# HexCer 43:1;O3

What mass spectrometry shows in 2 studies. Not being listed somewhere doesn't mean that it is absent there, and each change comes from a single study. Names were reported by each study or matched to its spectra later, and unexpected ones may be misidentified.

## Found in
* adrenal gland (Mus musculus)	1 study
* brown adipose tissue (Mus musculus)	1 study
* ear skin (Mus musculus)	1 study
* hippocampus (Rattus norvegicus)	1 study

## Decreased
* Fads2 knockout vs wild type [brown adipose tissue of 8-10 week old male C57BL/6J mice]: 2.1x (n=3)